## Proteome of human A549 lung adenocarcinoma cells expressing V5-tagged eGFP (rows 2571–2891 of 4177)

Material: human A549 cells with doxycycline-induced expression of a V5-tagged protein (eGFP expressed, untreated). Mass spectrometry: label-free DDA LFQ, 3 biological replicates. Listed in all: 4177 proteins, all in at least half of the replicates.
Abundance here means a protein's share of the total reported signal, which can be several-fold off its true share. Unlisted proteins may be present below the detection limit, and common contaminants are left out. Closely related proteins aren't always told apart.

| Gene | Amount (ppm) | Seen in |
| --- | --- | --- |
| MORF4L2 | 47 | 3/3 |
| QRICH1 | 47 | 3/3 |
| ELOVL5 | 47 | 3/3 |
| ARMT1 | 47 | 3/3 |
| MIA3 | 47 | 3/3 |
| POLR2K | 47 | 3/3 |
| FASTKD5 | 47 | 3/3 |
| IMPA1 | 47 | 3/3 |
| DPM1 | 47 | 3/3 |
| SNX6 | 47 | 3/3 |
| CGGBP1 | 47 | 3/3 |
| RAB8B | 47 | 3/3 |
| FIP1L1 | 47 | 3/3 |
| PSME4 | 47 | 3/3 |
| TOR1B | 47 | 3/3 |
| PUS1 | 47 | 3/3 |
| PYCR3 | 46 | 3/3 |
| NIF3L1 | 46 | 3/3 |
| PRPSAP1 | 46 | 3/3 |
| GTF3C2 | 46 | 3/3 |
| STEAP3 | 46 | 3/3 |
| CDK5RAP3 | 46 | 3/3 |
| PRPF3 | 46 | 3/3 |
| MTHFD1L | 46 | 3/3 |
| PPT1 | 46 | 3/3 |
| DEGS1 | 46 | 3/3 |
| GMDS | 46 | 3/3 |
| CD81 | 46 | 2/3 |
| NRP1 | 46 | 3/3 |
| ENDOD1 | 46 | 3/3 |
| GLA | 46 | 3/3 |
| CTR9 | 46 | 3/3 |
| GMPR2 | 46 | 3/3 |
| PLXNA1 | 46 | 2/3 |
| ELP1 | 46 | 3/3 |
| CRKL | 46 | 3/3 |
| RRM2 | 46 | 3/3 |
| ABI1 | 46 | 3/3 |
| QSOX2 | 46 | 3/3 |
| PI4K2A | 46 | 3/3 |
| RNASEH2B | 46 | 3/3 |
| CRTAP | 46 | 3/3 |
| PTGFRN | 46 | 3/3 |
| EXOSC1 | 46 | 3/3 |
| MYLK | 46 | 3/3 |
| GMPPB | 46 | 3/3 |
| ECE1 | 45 | 3/3 |
| RBM34 | 45 | 3/3 |
| RCOR1 | 45 | 3/3 |
| SIRT3 | 45 | 3/3 |
| ERC1 | 45 | 3/3 |
| DDX20 | 45 | 3/3 |
| EPHA2 | 45 | 3/3 |
| TSSC4 | 45 | 3/3 |
| YEATS4 | 45 | 3/3 |
| EXOC4 | 45 | 3/3 |
| PPP1R9B | 45 | 3/3 |
| NSRP1 | 45 | 3/3 |
| DCAKD | 45 | 3/3 |
| NCKAP1 | 45 | 3/3 |
| MTOR | 45 | 3/3 |
| NHLRC2 | 45 | 3/3 |
| COPS5 | 45 | 3/3 |
| BRCC3 | 45 | 3/3 |
| GTF2E2 | 45 | 3/3 |
| ALG1 | 44 | 3/3 |
| GATB | 44 | 3/3 |
| SUZ12 | 44 | 3/3 |
| TMEM41A | 44 | 2/3 |
| RBPMS | 44 | 3/3 |
| SMARCC1 | 44 | 3/3 |
| ENY2 | 44 | 3/3 |
| CALCOCO2 | 44 | 3/3 |
| NARS2 | 44 | 3/3 |
| BICC1 | 44 | 3/3 |
| CHID1 | 44 | 3/3 |
| ITPR3 | 44 | 3/3 |
| GCA | 44 | 3/3 |
| WASHC2C | 44 | 3/3 |
| ACSL4 | 44 | 3/3 |
| NDUFV2 | 44 | 3/3 |
| MYO19 | 44 | 3/3 |
| HTRA2 | 44 | 3/3 |
| GALNT1 | 44 | 3/3 |
| BOLA3 | 44 | 3/3 |
| WASL | 44 | 3/3 |
| PPP6R1 | 44 | 3/3 |
| SACM1L | 44 | 3/3 |
| SBDS | 44 | 3/3 |
| KIF21A | 44 | 3/3 |
| SMARCD1 | 44 | 3/3 |
| PPP6R3 | 44 | 3/3 |
| YTHDF1 | 44 | 3/3 |
| PRORP | 44 | 3/3 |
| DUSP3 | 44 | 2/3 |
| CEMIP2 | 44 | 3/3 |
| CORO7 | 44 | 3/3 |
| NLRP2 | 44 | 3/3 |
| PRNP | 44 | 2/3 |
| ARID2 | 43 | 3/3 |
| DPF2 | 43 | 3/3 |
| NDUFB8 | 43 | 3/3 |
| CTPS2 | 43 | 3/3 |
| ZFPL1 | 43 | 3/3 |
| ITGB4 | 43 | 3/3 |
| NUDCD1 | 43 | 3/3 |
| CDK4 | 43 | 3/3 |
| COPG2 | 43 | 3/3 |
| PPIG | 43 | 3/3 |
| NEMF | 43 | 3/3 |
| SLC1A4 | 43 | 3/3 |
| SLC4A7 | 43 | 3/3 |
| FDFT1 | 43 | 3/3 |
| ATXN2 | 43 | 3/3 |
| LSG1 | 43 | 3/3 |
| BCS1L | 43 | 3/3 |
| RBM27 | 43 | 3/3 |
| QNG1 | 43 | 3/3 |
| LNPK | 43 | 3/3 |
| CDKN1B | 43 | 3/3 |
| CENPB | 43 | 3/3 |
| PAPSS2 | 43 | 3/3 |
| SCAF4 | 43 | 3/3 |
| TTC19 | 43 | 3/3 |
| LRRFIP2 | 43 | 3/3 |
| POM121C | 43 | 3/3 |
| PRIM2 | 43 | 3/3 |
| ASNS | 43 | 3/3 |
| EXOC5 | 43 | 3/3 |
| IRGQ | 43 | 3/3 |
| XPO7 | 43 | 3/3 |
| WDHD1 | 43 | 3/3 |
| DAPK1 | 43 | 3/3 |
| CHST14 | 43 | 3/3 |
| ATP6AP1 | 43 | 3/3 |
| NNT | 42 | 3/3 |
| HBS1L | 42 | 3/3 |
| BRK1 | 42 | 3/3 |
| GALE | 42 | 3/3 |
| ZNF384 | 42 | 3/3 |
| MPI | 42 | 3/3 |
| FANCI | 42 | 3/3 |
| LARP7 | 42 | 3/3 |
| TACC1 | 42 | 3/3 |
| SLC25A22 | 42 | 3/3 |
| ABCC4 | 42 | 3/3 |
| OSBPL8 | 42 | 3/3 |
| MTIF2 | 42 | 3/3 |
| ADGRE5 | 42 | 3/3 |
| GNE | 42 | 3/3 |
| TBC1D15 | 42 | 3/3 |
| NDUFB7 | 42 | 2/3 |
| TRMT5 | 42 | 3/3 |
| PIH1D1 | 42 | 3/3 |
| RTN4IP1 | 42 | 3/3 |
| POLR2J/POLR2J3/POLR2J2 | 42 | 2/3 |
| EHMT1 | 42 | 3/3 |
| EXD2 | 42 | 3/3 |
| IKBKG | 42 | 3/3 |
| CSTF2T | 42 | 3/3 |
| ACTR8 | 42 | 3/3 |
| NRDC | 42 | 3/3 |
| CCDC22 | 42 | 3/3 |
| UBA3 | 42 | 3/3 |
| LIMCH1 | 42 | 3/3 |
| FHL2 | 42 | 3/3 |
| CASK | 42 | 3/3 |
| KDM3B | 42 | 3/3 |
| REEP3 | 41 | 3/3 |
| MAX | 41 | 3/3 |
| AAGAB | 41 | 2/3 |
| TMEM201 | 41 | 3/3 |
| TXLNG | 41 | 3/3 |
| LIMS1 | 41 | 3/3 |
| TOM1 | 41 | 3/3 |
| XAB2 | 41 | 3/3 |
| SLC25A4 | 41 | 3/3 |
| LUC7L | 41 | 3/3 |
| MAN2B1 | 41 | 3/3 |
| BRAT1 | 41 | 3/3 |
| RAB2B | 41 | 2/3 |
| GTPBP10 | 41 | 3/3 |
| CDC73 | 41 | 3/3 |
| IAH1 | 41 | 3/3 |
| AP3B1 | 41 | 3/3 |
| RAB5A | 41 | 3/3 |
| NTPCR | 41 | 3/3 |
| BACC1 | 41 | 3/3 |
| PBDC1 | 41 | 3/3 |
| RETREG3 | 41 | 3/3 |
| MFN2 | 41 | 2/3 |
| OXSM | 41 | 3/3 |
| TERF2IP | 41 | 3/3 |
| ACY1 | 41 | 3/3 |
| TIMM13 | 41 | 3/3 |
| FXN | 41 | 2/3 |
| EFL1 | 41 | 3/3 |
| WDR11 | 40 | 3/3 |
| TOR3A | 40 | 3/3 |
| AP3M1 | 40 | 3/3 |
| CDC23 | 40 | 3/3 |
| WDR3 | 40 | 3/3 |
| HSBP1 | 40 | 3/3 |
| RBM26 | 40 | 3/3 |
| RBM38/RBM24 | 40 | 2/3 |
| GSDME | 40 | 3/3 |
| LEMD3 | 40 | 3/3 |
| SMCHD1 | 40 | 3/3 |
| CPPED1 | 40 | 3/3 |
| LLGL2 | 40 | 3/3 |
| SMARCA1 | 40 | 3/3 |
| EXOSC8 | 40 | 3/3 |
| POLR1D | 40 | 3/3 |
| LNPEP | 40 | 3/3 |
| ZC3H11A | 40 | 3/3 |
| SYNE2 | 40 | 3/3 |
| KIF13B | 40 | 3/3 |
| SEC24B | 40 | 3/3 |
| CIRBP | 40 | 2/3 |
| TIA1 | 40 | 3/3 |
| RAB11FIP5 | 40 | 3/3 |
| MAPRE2 | 40 | 3/3 |
| DCAF13 | 40 | 3/3 |
| FAH | 40 | 3/3 |
| VAC14 | 40 | 3/3 |
| AK6 | 40 | 3/3 |
| ERLIN1 | 39 | 2/3 |
| UNG | 39 | 3/3 |
| LYPLAL1 | 39 | 3/3 |
| SCYL2 | 39 | 3/3 |
| ARPIN | 39 | 3/3 |
| UBE2T | 39 | 2/3 |
| NBN | 39 | 3/3 |
| ZC3H13 | 39 | 3/3 |
| MGME1 | 39 | 3/3 |
| GPR107 | 39 | 3/3 |
| UFSP2 | 39 | 3/3 |
| PUM1 | 39 | 3/3 |
| RFC2 | 39 | 3/3 |
| CWF19L1 | 39 | 3/3 |
| GPX8 | 39 | 3/3 |
| PPAT | 39 | 3/3 |
| PEX16 | 39 | 3/3 |
| PLBD2 | 39 | 3/3 |
| PEX14 | 39 | 3/3 |
| PDE12 | 39 | 3/3 |
| EEA1 | 39 | 3/3 |
| ETFDH | 39 | 3/3 |
| KIAA1143 | 39 | 3/3 |
| COMMD8 | 39 | 3/3 |
| MID1IP1 | 39 | 3/3 |
| LIMD1 | 39 | 3/3 |
| PTRH1 | 39 | 3/3 |
| PURB | 39 | 3/3 |
| NECTIN2 | 39 | 3/3 |
| UTP6 | 39 | 3/3 |
| DLG1 | 39 | 3/3 |
| GRAMD1B | 39 | 3/3 |
| PPIL3 | 39 | 3/3 |
| URB1 | 39 | 3/3 |
| SMPD4 | 38 | 3/3 |
| STX12 | 38 | 2/3 |
| PDZD11 | 38 | 3/3 |
| C8orf82 | 38 | 3/3 |
| SPIN1 | 38 | 2/3 |
| FTO | 38 | 3/3 |
| VPS45 | 38 | 3/3 |
| GLRX2 | 38 | 3/3 |
| AKAP9 | 38 | 2/3 |
| TAPBP | 38 | 2/3 |
| DCPS | 38 | 3/3 |
| SHC1 | 38 | 3/3 |
| PPP2R5E | 38 | 2/3 |
| REXO4 | 38 | 3/3 |
| SPC24 | 38 | 2/3 |
| MYDGF | 38 | 2/3 |
| IQGAP3 | 38 | 3/3 |
| CLASP1 | 38 | 3/3 |
| TMEM9B | 38 | 3/3 |
| MTERF3 | 38 | 3/3 |
| SUGP2 | 38 | 3/3 |
| ENO2 | 38 | 3/3 |
| RPP30 | 38 | 3/3 |
| MRPL33 | 38 | 2/3 |
| WDR46 | 38 | 3/3 |
| PIGK | 38 | 3/3 |
| SPATA20 | 38 | 3/3 |
| DNAAF10 | 38 | 3/3 |
| ERLEC1 | 38 | 3/3 |
| IQGAP2 | 38 | 3/3 |
| MEAK7 | 38 | 3/3 |
| NIPSNAP3A | 37 | 3/3 |
| GOLM1 | 37 | 3/3 |
| AHCTF1 | 37 | 3/3 |
| MED1 | 37 | 3/3 |
| PRC1 | 37 | 3/3 |
| CNOT7 | 37 | 2/3 |
| PRIM1 | 37 | 3/3 |
| HS2ST1 | 37 | 3/3 |
| PRKAA1 | 37 | 3/3 |
| CKS1B | 37 | 3/3 |
| SORBS3 | 37 | 3/3 |
| RUSF1 | 37 | 3/3 |
| LRATD2 | 37 | 3/3 |
| GOLGA5 | 37 | 3/3 |
| SHMT1 | 37 | 3/3 |
| INA | 37 | 3/3 |
| RIOX2 | 37 | 3/3 |
| SGPP1 | 37 | 3/3 |
| TM9SF1 | 37 | 3/3 |
| CDIPT | 37 | 3/3 |
| UBE2Z | 37 | 3/3 |
| ORMDL1 | 37 | 3/3 |
| POLR1E | 37 | 3/3 |
| GTF3C3 | 37 | 3/3 |
| TRIP13 | 37 | 3/3 |
| PCYT1A | 37 | 3/3 |
| NELFCD | 37 | 3/3 |
| WIPF2 | 37 | 3/3 |
| MTPAP | 37 | 3/3 |
| UBE2K | 37 | 3/3 |